**arl8bb – ADP-ribosylation factor-like 8Bb, Danio rerio [F1RBH2]**

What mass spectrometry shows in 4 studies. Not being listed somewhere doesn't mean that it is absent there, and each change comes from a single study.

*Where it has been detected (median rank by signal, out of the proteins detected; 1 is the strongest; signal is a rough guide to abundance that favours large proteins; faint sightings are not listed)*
- gastrointestinal tract — #1200 of 1700 (1 study)
- liver — #2100 of 5200 (1 study)
- larval trunk — #3200 of 6800 (1 study)
- PAC2 cells — #4100 of 6400 (1 study)